Mpl (Thrombopoietin receptor), Mus musculus [Q08351]

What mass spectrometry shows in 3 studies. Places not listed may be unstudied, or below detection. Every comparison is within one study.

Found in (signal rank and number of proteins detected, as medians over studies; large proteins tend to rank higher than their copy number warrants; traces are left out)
  gonadal adipose tissue — rank 4500 of 6400 (1 study)

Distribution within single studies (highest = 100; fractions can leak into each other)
  heart 100, bone marrow 49, gonadal adipose tissue 33, subcutaneous white adipose tissue 31, down to stomach 16

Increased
  Igf2bp2 overexpression vs empty vector — hematopoietic stem cells from mice — 1.9× (n=5)

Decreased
  GATA-2 -77 enhancer mutant vs wild type — FACS-sorted blood progenitor cells from mice — 1.7× (n=3)